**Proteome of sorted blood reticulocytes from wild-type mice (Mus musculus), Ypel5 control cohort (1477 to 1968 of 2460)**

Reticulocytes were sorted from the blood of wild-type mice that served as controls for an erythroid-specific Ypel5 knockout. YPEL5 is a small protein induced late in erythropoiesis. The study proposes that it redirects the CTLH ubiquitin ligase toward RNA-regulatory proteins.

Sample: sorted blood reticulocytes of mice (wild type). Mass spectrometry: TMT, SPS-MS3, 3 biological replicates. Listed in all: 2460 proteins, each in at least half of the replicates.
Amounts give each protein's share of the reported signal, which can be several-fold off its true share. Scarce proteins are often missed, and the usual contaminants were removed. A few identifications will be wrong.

| gene name | accession | amount (%) |
| --- | --- | --- |
| Hscb | A0A0R4J0T0 | 0.016 |
| Ilf2 | Q9CXY6 | 0.016 |
| Ppp4r1 | E9QPR5 | 0.016 |
| Paip2 | Q9D6V8 | 0.016 |
| Akr1a1 | Q9JII6 | 0.016 |
| Comp | Q9R0G6 | 0.016 |
| Cops6 | O88545 | 0.016 |
| Chac2 | Q9CQG1 | 0.016 |
| Bola1 | Q9D8S9 | 0.016 |
| Pcyt2 | A2ABY3 | 0.016 |
| Ncbp1 | Q3UYV9 | 0.016 |
| Dnajb6 | O54946 | 0.016 |
| Svil | A0A1B0GS91 | 0.016 |
| Birc2 | Q62210 | 0.016 |
| Psme4 | Q5SSW2 | 0.016 |
| Txndc17 | Q9CQM5 | 0.016 |
| Timm50 | Q9D880 | 0.016 |
| Pygl | Q9ET01 | 0.016 |
| Rpa1 | Q5SWN2 | 0.016 |
| Pnpt1 | Q8K1R3 | 0.016 |
| Fubp1 | Q3UUU2 | 0.016 |
| Atxn2 | E9QM77 | 0.016 |
| Strn3 | B2RQS1 | 0.016 |
| Rab14 | Q91V41 | 0.016 |
| Trip13 | Q3UA06 | 0.016 |
| Adam10 | O35598 | 0.016 |
| Dctn6 | Q9WUB4 | 0.016 |
| Pik3cb | Q8BTI9 | 0.016 |
| Arhgap17 | Q3UIA2 | 0.016 |
| Casc3 | Q8K3W3 | 0.016 |
| Map2k4 | P47809 | 0.016 |
| Erc1 | Q99MI1 | 0.016 |
| Arih2 | Q9Z1K6 | 0.016 |
| Dync1li1 | Q8R1Q8 | 0.016 |
| Cox5b-ps | Q9D881 | 0.016 |
| Acp5 | Q05117 | 0.016 |
| Dnajc7 | A0A6I8MWX8 | 0.016 |
| Naxd | K3W4M4 | 0.016 |
| Mtr | A6H5Y3 | 0.016 |
| Nudt9 | Q8BVU5 | 0.016 |
| Rpl36 | P47964 | 0.016 |
| Sec24c | G3X972 | 0.016 |
| Nudt5 | Q9JKX6 | 0.016 |
| Psmb10 | O35955 | 0.016 |
| Me2 | Q99KE1 | 0.016 |
| P10404 | P10404 | 0.016 |
| Dcaf6 | Q9DC22 | 0.016 |
| Psmd8 | Q9CX56 | 0.016 |
| Acadvl | P50544 | 0.016 |
| Pik3c3 | Q6PF93 | 0.016 |
| Larp4 | Q8BWW4 | 0.016 |
| Plekhf2 | Q91WB4 | 0.016 |
| Ccdc22 | Q9JIG7 | 0.016 |
| Gsta4 | P24472 | 0.016 |
| Pip5k1a | P70182 | 0.016 |
| Clpp | O88696 | 0.016 |
| Ppib | P24369 | 0.015 |
| Hnrnpc | Q9Z204 | 0.015 |
| Myd88 | P22366 | 0.015 |
| Anapc5 | Q8BTZ4 | 0.015 |
| Rpn1 | Q91YQ5 | 0.015 |
| Atp5f1d | Q9D3D9 | 0.015 |
| Mkln1 | O89050 | 0.015 |
| Rpl18 | P35980 | 0.015 |
| Sgta | Q8BJU0 | 0.015 |
| Specc1 | Q5SXY1 | 0.015 |
| Dnaaf5 | B9EJR8 | 0.015 |
| Rcc2 | Q8BK67 | 0.015 |
| Hnrnpdl | D3YTQ3 | 0.015 |
| Enoph1 | Q8BGB7 | 0.015 |
| Supt5h | O55201 | 0.015 |
| Pdha1 | P35486 | 0.015 |
| Sfxn1 | Q99JR1 | 0.015 |
| QNG1 | G3X8U3 | 0.015 |
| Akap10 | O88845 | 0.015 |
| Pkm | P52480 | 0.015 |
| Cops7a | Q9CZ04 | 0.015 |
| Slc3a2 | P10852 | 0.015 |
| Afg2a | Q3UMC0 | 0.015 |
| Prkaca | P05132 | 0.015 |
| Ube2d3 | A0A0G2JGL0 | 0.015 |
| Oxsr1 | Q6P9R2 | 0.015 |
| Ppt1 | O88531 | 0.015 |
| Vps33b | P59016 | 0.015 |
| Dhrs4 | Q99LB2 | 0.015 |
| Gins4 | Q99LZ3 | 0.015 |
| Sub1 | P11031 | 0.015 |
| Oat | P29758 | 0.015 |
| Acap2 | A0A338P6P6 | 0.015 |
| Top3b | Q9Z321 | 0.015 |
| Ythdf1 | A2AWN8 | 0.015 |
| Mtmr12 | Q80TA6 | 0.015 |
| Crot | Q9DC50 | 0.015 |
| Anapc1 | P53995 | 0.015 |
| Vps26a | P40336 | 0.015 |
| Dnajc2 | P54103 | 0.015 |
| Ak3 | Q9WTP7 | 0.015 |
| Reps2 | B9EI38 | 0.015 |
| Vps39 | Q8R5L3 | 0.015 |
| C2cd5 | A0A0N4SW93 | 0.015 |
| Sec16a | E9QAT4 | 0.015 |
| Slc25a5 | P51881 | 0.015 |
| Dnph1 | Q80VJ3 | 0.015 |
| Esyt1 | Q3U7R1 | 0.015 |
| Ric8a | Q3TIR3 | 0.015 |
| Gm7324 | A0A2I3BRL8 | 0.015 |
| Ptpn23 | Q6PB44 | 0.015 |
| Actr10 | Q9QZB7 | 0.015 |
| Nup43 | P59235 | 0.015 |
| Psma2 | P49722 | 0.015 |
| Gstt1 | Q64471 | 0.015 |
| Septin2 | P42208 | 0.015 |
| Rps21 | Q9CQR2 | 0.014 |
| Tbce | Q8CIV8 | 0.014 |
| Trip4 | Q9QXN3 | 0.014 |
| Hadh | Q61425 | 0.014 |
| Keap1 | Q9Z2X8 | 0.014 |
| Ube2f | Q9CY34 | 0.014 |
| Gfus | P23591 | 0.014 |
| Anp32a | O35381 | 0.014 |
| Arhgef12 | Q8R4H2 | 0.014 |
| Rbm8a | Q9CWZ3 | 0.014 |
| Sh3bgrl3 | Q91VW3 | 0.014 |
| Atl3 | Q91YH5 | 0.014 |
| Ap2s1 | P62743 | 0.014 |
| Ckap5 | A2AGT5 | 0.014 |
| Scamp3 | O35609 | 0.014 |
| Ddx39a | Q8VDW0 | 0.014 |
| Tpmt | A0A0R4J018 | 0.014 |
| Map3k7 | Q923A8 | 0.014 |
| Crk | Q64010 | 0.014 |
| Cog4 | Q8R1U1 | 0.014 |
| Ndufa7 | Q9Z1P6 | 0.014 |
| Mindy3 | Q9CV28 | 0.014 |
| Ppp6c | Q9CQR6 | 0.014 |
| Pafah1b3 | Q61205 | 0.014 |
| Stat2 | E9QJX9 | 0.014 |
| Clns1a | Q923F1 | 0.014 |
| Snx27 | Q3UHD6 | 0.014 |
| Uap1 | Q91YN5 | 0.014 |
| Ubr1 | O70481 | 0.014 |
| Vps4b | P46467 | 0.014 |
| Ythdf3 | Q8BYK6 | 0.014 |
| Ndufs1 | Q91VD9 | 0.014 |
| Mib1 | Q80SY4 | 0.014 |
| Cdc16 | Q8R349 | 0.014 |
| Ptpn11 | P35235 | 0.014 |
| Cdr2 | P97817 | 0.014 |
| Mpi | Q924M7 | 0.014 |
| Chchd6 | Q91VN4 | 0.014 |
| Pdlim5 | Q8CI51 | 0.014 |
| Ckb | Q04447 | 0.014 |
| Gsn | P13020 | 0.014 |
| Vps35l | I1E4X5 | 0.014 |
| Rab10 | P61027 | 0.014 |
| Elac2 | Q80Y81 | 0.014 |
| Lsm4 | Q9CY46 | 0.014 |
| Rpl11 | Q9CXW4 | 0.014 |
| Thg1l | Q9CY52 | 0.014 |
| Ykt6 | Q9CQW1 | 0.014 |
| Acyp2 | P56375 | 0.014 |
| Flnc | Q8VHX6 | 0.014 |
| Ndufv1 | Q91YT0 | 0.014 |
| Myo1d | Q5SYD0 | 0.014 |
| Dtd1 | Q9DD18 | 0.014 |
| Isoc1 | Q91V64 | 0.014 |
| Flii | Q9JJ28 | 0.014 |
| Exosc9 | Q9JHI7 | 0.014 |
| Stxbp4 | Q9WV89 | 0.014 |
| Mthfsd | D3Z4L1 | 0.014 |
| Uqcrc1 | Q9CZ13 | 0.014 |
| Unc13d | B2RUP2 | 0.014 |
| Mettl13 | Q91YR5 | 0.013 |
| Nudt3 | Q9JI46 | 0.013 |
| Ahsa2 | Q8N9S3 | 0.013 |
| Clybl | Q8R4N0 | 0.013 |
| Nudt12 | Q9DCN1 | 0.013 |
| Grb2 | Q60631 | 0.013 |
| Polr2g | P62488 | 0.013 |
| Ube2v2 | Q9D2M8 | 0.013 |
| Pikfyve | Q9Z1T6 | 0.013 |
| F2 | P19221 | 0.013 |
| Xpot | Q9CRT8 | 0.013 |
| Hmgn5 | Q9JL35 | 0.013 |
| Upf3b | Q3ULL6 | 0.013 |
| Acot9 | Q9R0X4 | 0.013 |
| Flad1 | Q8R123 | 0.013 |
| Fn3k | Q9ER35 | 0.013 |
| Mapk3 | Q63844 | 0.013 |
| Mkrn2 | Q9ERV1 | 0.013 |
| Bid | P70444 | 0.013 |
| Trappc5 | Q9CQA1 | 0.013 |
| Cab39 | Q06138 | 0.013 |
| Thbs1 | P35441 | 0.013 |
| Pkhd1l1 | Q80ZA4 | 0.013 |
| Srpk1 | O70551 | 0.013 |
| Lypla1 | P97823 | 0.013 |
| Dnajc24 | Q91ZF0 | 0.013 |
| Postn | Q62009 | 0.013 |
| Gmpr2 | Q99L27 | 0.013 |
| Ehd3 | Q9QXY6 | 0.013 |
| Samd14 | Q8K070 | 0.013 |
| Prpf18 | Q8BM39 | 0.013 |
| Ccdc186 | Q8C9S4 | 0.013 |
| Ddx19a | Q61655 | 0.013 |
| Golga2 | A0A6I8MX07 | 0.013 |
| Nae1 | Q8VBW6 | 0.013 |
| Ccdc124 | Q9D8X2 | 0.013 |
| Gltp | Q9JL62 | 0.013 |
| Rabif | Q91X96 | 0.013 |
| Lrrc57 | Q9D1G5 | 0.013 |
| Tsfm | Q9CZR8 | 0.013 |
| Vamp7 | P70280 | 0.013 |
| Pmpca | Q9DC61 | 0.013 |
| Lsm2 | O35900 | 0.013 |
| Cpeb4 | Q7TN98 | 0.013 |
| Map3k20 | Q9ESL4 | 0.013 |
| Gch1 | Q05915 | 0.013 |
| Gigyf2 | Q6Y7W8 | 0.013 |
| Rnf214 | Q8BFU3 | 0.013 |
| Atp6v1g1 | Q9CR51 | 0.013 |
| Cdk6 | Q64261 | 0.012 |
| S100a4 | A0A0G2JGD2 | 0.012 |
| Bola2 | Q8BGS2 | 0.012 |
| Chmp3 | Q9CQ10 | 0.012 |
| Phlpp2 | J3QM82 | 0.012 |
| C4b | P01029 | 0.012 |
| Map2k3 | O09110 | 0.012 |
| Actn4 | A0A1L1SV25 | 0.012 |
| Lsm14a | Q8K2F8 | 0.012 |
| Babam1 | Q3UI43 | 0.012 |
| Tuba1b | P05213 | 0.012 |
| Mettl27 | Q8BGM4 | 0.012 |
| Prpsap2 | Q8R574 | 0.012 |
| Srp9 | P49962 | 0.012 |
| Rhob | P62746 | 0.012 |
| Map1lc3b | M0QWC2 | 0.012 |
| Vps53 | Q8CCB4 | 0.012 |
| Ocrl | Q6NVF0 | 0.012 |
| Wbp2 | P97765 | 0.012 |
| Pbdc1 | Q9D0B6 | 0.012 |
| Ist1 | Q9CX00 | 0.012 |
| Exosc6 | Q8BTW3 | 0.012 |
| Ado | Q6PDY2 | 0.012 |
| Brcc3 | P46737 | 0.012 |
| Hspa1b | P17879 | 0.012 |
| Hcls1 | P49710 | 0.012 |
| Csad | Q9DBE0 | 0.012 |
| Cert1 | Q9EQG9 | 0.012 |
| Tpk1 | Q9R0M5 | 0.012 |
| Nherf1 | P70441 | 0.012 |
| Arfgap3 | A0A0R4J0T8 | 0.012 |
| Msto1 | Q2YDW2 | 0.012 |
| Kcmf1 | Q80UY2 | 0.012 |
| Lxn | P70202 | 0.012 |
| Anapc4 | Q91W96 | 0.012 |
| Rptor | A2ACM0 | 0.012 |
| Ndufs3 | Q9DCT2 | 0.012 |
| Nisch | Q80TM9 | 0.012 |
| Gsto1 | O09131 | 0.012 |
| Sh3glb1 | Q9JK48 | 0.012 |
| Plin3 | Q9DBG5 | 0.012 |
| Commd3 | Q63829 | 0.012 |
| Txlng | Q8BHN1 | 0.012 |
| Polr2h | Q923G2 | 0.012 |
| Rsu1 | Q01730 | 0.012 |
| Gcc1 | Q9D4H2 | 0.012 |
| Zc3h18 | G3X8T2 | 0.012 |
| Polr2d | Q9D7M8 | 0.012 |
| Cryz | P47199 | 0.012 |
| Guk1 | E9Q7K1 | 0.012 |
| Anapc2 | Q8BZQ7 | 0.012 |
| Dnaaf10 | Q8BGF3 | 0.012 |
| Mtx2 | O88441 | 0.012 |
| Cycs | P62897 | 0.012 |
| Spast | Q9QYY8 | 0.012 |
| Lcmt1 | A2RTH5 | 0.012 |
| Cope | O89079 | 0.012 |
| Copg1 | Q9QZE5 | 0.012 |
| Carnmt1 | Q80UY1 | 0.012 |
| Dock7 | Q8R1A4 | 0.012 |
| Parg | O88622 | 0.012 |
| Paox | Q8C0L6 | 0.011 |
| Anp32e | P97822 | 0.011 |
| Armc1 | Q9D7A8 | 0.011 |
| Arl3 | Q9WUL7 | 0.011 |
| Bicd2 | Q921C5 | 0.011 |
| Gan | F6TZU3 | 0.011 |
| Glmn | Q8BZM1 | 0.011 |
| Pzp | Q61838 | 0.011 |
| Nmi | O35309 | 0.011 |
| Echs1 | Q8BH95 | 0.011 |
| Gnl1 | P36916 | 0.011 |
| Stk24 | Q99KH8 | 0.011 |
| Supt6h | Q62383 | 0.011 |
| Pum1 | Q80U78 | 0.011 |
| Tarbp1 | E9Q368 | 0.011 |
| Ciao1 | Q99KN2 | 0.011 |
| Dcaf7 | P61963 | 0.011 |
| Rab5b | P61021 | 0.011 |
| Uggt1 | Q6P5E4 | 0.011 |
| Hypk | Q9CR41 | 0.011 |
| Gipc1 | Q9Z0G0 | 0.011 |
| Trir | Q9D735 | 0.011 |
| Gstz1 | Q9WVL0 | 0.011 |
| Dctpp1 | Q9QY93 | 0.011 |
| Pfdn2 | O70591 | 0.011 |
| Purb | O35295 | 0.011 |
| Cnp | P16330 | 0.011 |
| Capza2 | P47754 | 0.011 |
| Pfdn4 | Q3UWL8 | 0.011 |
| Nif3l1 | Q9EQ80 | 0.011 |
| Dstn | Q9R0P5 | 0.011 |
| Tcea1 | P10711 | 0.011 |
| Hnrnph3 | D3Z3N4 | 0.011 |
| Wasf2 | Q8BH43 | 0.011 |
| Pccb | Q99MN9 | 0.011 |
| Cd55 | Q61475 | 0.011 |
| Ttc7a | Q8BGB2 | 0.011 |
| Ncl | P09405 | 0.011 |
| Akr1e2 | Q9DCT1 | 0.011 |
| Nenf | Q9CQ45 | 0.011 |
| Saal1 | Q9D2C2 | 0.011 |
| Ipo8 | Q7TMY7 | 0.011 |
| Zfyve1 | Q810J8 | 0.011 |
| Nde1 | Q9CZA6 | 0.011 |
| Tomm40 | Q9QYA2 | 0.011 |
| Ddx5 | Q8BTS0 | 0.01 |
| Mat2a | Q3THS6 | 0.01 |
| Wipi1 | Q8R3E3 | 0.01 |
| Map4 | P27546 | 0.01 |
| Kbtbd8 | Q3UQV5 | 0.01 |
| Fbl | P35550 | 0.01 |
| Uba5 | Q8VE47 | 0.01 |
| Nmnat3 | Q99JR6 | 0.01 |
| Ppp1cb | P62141 | 0.01 |
| Ilk | O55222 | 0.01 |
| Lrrc59 | Q922Q8 | 0.01 |
| Dynll1 | P63168 | 0.01 |
| Crip2 | Q9DCT8 | 0.01 |
| Rbm3 | O89086 | 0.01 |
| Pdia6 | Q3TML0 | 0.01 |
| Hdhd2 | Q3UGR5 | 0.01 |
| Aplf | Q9D842 | 0.01 |
| Wdtc1 | Q80ZK9 | 0.01 |
| Tbc1d13 | Q8R3D1 | 0.01 |
| Ankrd17 | Q99NH0 | 0.01 |
| Wdr91 | Q7TMQ7 | 0.01 |
| Ddhd1 | F8WIJ5 | 0.01 |
| Mcm7 | Q61881 | 0.01 |
| Gmpr | Q9DCZ1 | 0.01 |
| Mri1 | Q9CQT1 | 0.01 |
| Afg3l2 | Q8JZQ2 | 0.01 |
| Aip | O08915 | 0.01 |
| Ubap1 | Q8BH48 | 0.01 |
| Ppp1r7 | Q3UM45 | 0.01 |
| Stxbp5 | Q8K400 | 0.01 |
| Drg1 | P32233 | 0.01 |
| Wdr73 | Q9CWR1 | 0.0099 |
| Acad9 | Q8JZN5 | 0.0099 |
| Wdr81 | K4DI77 | 0.0099 |
| Gab1 | A0A1B0GS41 | 0.0099 |
| Zswim8 | Q3UHH1 | 0.0099 |
| Larp1b | F6U5V1 | 0.0099 |
| Dennd10 | Q9D8N2 | 0.0099 |
| Sik2 | Q8CFH6 | 0.0098 |
| Arl8a | Q8VEH3 | 0.0098 |
| Haus7 | Q8BKT8 | 0.0098 |
| Mt1 | P02802 | 0.0098 |
| Tufm | Q8BFR5 | 0.0098 |
| Nub1 | A0A0G2JGQ4 | 0.0098 |
| Thumpd1 | Q99J36 | 0.0098 |
| Dync1i2 | A2BFF9 | 0.0098 |
| Ccdc43 | E9Q2S9 | 0.0098 |
| Snapin | Q9Z266 | 0.0097 |
| Znf622 | Q91VY9 | 0.0097 |
| Klhdc4 | Q921I2 | 0.0097 |
| Smg1 | Q8BKX6 | 0.0097 |
| Pura | P42669 | 0.0097 |
| Ccdc88a | A0A6I8MX08 | 0.0097 |
| Naa40 | Q8VE10 | 0.0097 |
| Nfu1 | A0A0N4SUH8 | 0.0097 |
| Atp6v1d | P57746 | 0.0096 |
| Stub1 | Q9WUD1 | 0.0096 |
| Vps25 | Q9CQ80 | 0.0096 |
| Pik3r4 | Q8VD65 | 0.0096 |
| Wdr90 | H7BX49 | 0.0096 |
| Lims1 | A0A5F8MPJ3 | 0.0095 |
| Esyt2 | Q3TZZ7 | 0.0095 |
| Rps6ka3 | P18654 | 0.0095 |
| Eif4h | Q9WUK2 | 0.0095 |
| Plekho2 | Q8K124 | 0.0095 |
| Sdcbp | O08992 | 0.0094 |
| Rapgef6 | Q5NCJ1 | 0.0094 |
| Mcm6 | P97311 | 0.0094 |
| Fignl1 | Q8BPY9 | 0.0094 |
| Ciao2a | Q9DCL2 | 0.0094 |
| Elp2 | Q91WG4 | 0.0093 |
| Zc3h4 | Q6ZPZ3 | 0.0093 |
| Rab1b | A0A494B945 | 0.0093 |
| Kif11 | Q6P9P6 | 0.0092 |
| Cip2a | Q8BWY9 | 0.0092 |
| Mob4 | Q6PEB6 | 0.0092 |
| Nckap1l | Q8K1X4 | 0.0092 |
| Idh2 | P54071 | 0.0092 |
| Fam117a | Q7TNF9 | 0.0092 |
| Rpap3 | Q9D706 | 0.0092 |
| Sptan1 | P16546 | 0.0091 |
| Rela | Q04207 | 0.0091 |
| Cnot8 | Q9D8X5 | 0.0091 |
| Tomm22 | Q9CPQ3 | 0.0091 |
| Q8BGC1 | Q8BGC1 | 0.0091 |
| Eif2b1 | Q99LC8 | 0.0091 |
| Aagab | Q8R2R3 | 0.0091 |
| Rbsn | Q80Y56 | 0.009 |
| Q9D9H8 | Q9D9H8 | 0.009 |
| Iah1 | Q9DB29 | 0.009 |
| Washc4 | Q3UMB9 | 0.009 |
| Stk38 | Q91VJ4 | 0.009 |
| Ndufa5 | Q9CPP6 | 0.009 |
| Ppp6r2 | A0A5F8MQ25 | 0.009 |
| Lsm8 | Q6ZWM4 | 0.009 |
| Cracd | A0A5F8MPP1 | 0.0089 |
| Gins1 | Q9CZ15 | 0.0089 |
| Washc3 | Q9CR27 | 0.0089 |
| Numa1 | E9Q7G0 | 0.0089 |
| Lgals1 | P16045 | 0.0089 |
| Dnajc3 | Q91YW3 | 0.0089 |
| Tgfbi | P82198 | 0.0089 |
| Cops7b | Q8BV13 | 0.0089 |
| Smg5 | Q6ZPY2 | 0.0089 |
| Gnai2 | P08752 | 0.0088 |
| Ncam1 | P13595 | 0.0088 |
| Thbs4 | Q9Z1T2 | 0.0088 |
| Tcp11l2 | Q8K1H7 | 0.0088 |
| Pheta2 | A0A0R4J1Z2 | 0.0087 |
| Arpc1a | Q9R0Q6 | 0.0087 |
| Cnot4 | A0A0R4J1K1 | 0.0087 |
| Atp5po | Q9DB20 | 0.0087 |
| Nrbf2 | Q8VCQ3 | 0.0087 |
| Tusc1 | Q673H1 | 0.0087 |
| Htra2 | Q9JIY5 | 0.0087 |
| Tsg101 | Q61187 | 0.0086 |
| Prkar1a | Q9DBC7 | 0.0086 |
| Samhd1 | Q60710 | 0.0086 |
| Arsb | A0A0R4J138 | 0.0086 |
| Ptar1 | A0A494B9V8 | 0.0085 |
| Q8C3W1 | Q8C3W1 | 0.0085 |
| Osbpl11 | G5E8A0 | 0.0085 |
| Hnrnpd | Q60668 | 0.0085 |
| Dhdh | Q9DBB8 | 0.0085 |
| Ostf1 | Q62422 | 0.0084 |
| Irgm1 | Q60766 | 0.0084 |
| Rabepk | Q8VCH5 | 0.0084 |
| Exosc3 | Q7TQK4 | 0.0084 |
| Dnajc8 | Q6NZB0 | 0.0083 |
| Pla2g4a | P47713 | 0.0083 |
| Prkacb | P68181 | 0.0082 |
| Asns | Q61024 | 0.0082 |
| Anxa11 | P97384 | 0.0082 |
| Hycc1 | Q6P9N1 | 0.0082 |
| Timm8b | P62077 | 0.0082 |
| Ftsj1 | Q8CBC7 | 0.0081 |
| Calu | Q6XLQ8 | 0.0081 |
| Rabep2 | Q91WG2 | 0.0081 |
| Golga3 | E9QP99 | 0.0081 |
| Gstm1 | A2AE89 | 0.0081 |
| Ubr7 | Q8BU04 | 0.0081 |
| Chm | Q9QXG2 | 0.0081 |
| Ube4a | G3X9Y5 | 0.008 |
| Vdac3 | Q60931 | 0.008 |
| Mettl26 | Q9DCS2 | 0.008 |
| Gatd1 | Q8BFQ8 | 0.008 |
| Pgam5 | Q8BX10 | 0.008 |
| Glrx | Q9QUH0 | 0.008 |
| Mon2 | Q80TL7 | 0.008 |
| Cpped1 | Q8BFS6 | 0.008 |
| Tk1 | P04184 | 0.0079 |
| Shcbp1 | Q9Z179 | 0.0079 |
| Dhx36 | Q8VHK9 | 0.0079 |
| Abcf3 | Q8K268 | 0.0079 |
| Hdac6 | Q9Z2V5 | 0.0079 |
| Dis3l | Q8C0S1 | 0.0079 |
| Pepd | Q11136 | 0.0078 |
| Spg11 | Q3UHA3 | 0.0078 |
| Jak1 | B1ASP2 | 0.0078 |
| Tut4 | A2A8R7 | 0.0078 |
| Spg21 | Q9CQC8 | 0.0078 |
| Ttc38 | A3KMP2 | 0.0078 |
| Tns1 | E9Q0S6 | 0.0078 |
| Lrba | Q9ESE1 | 0.0078 |
| Smg7 | Q5RJH6 | 0.0077 |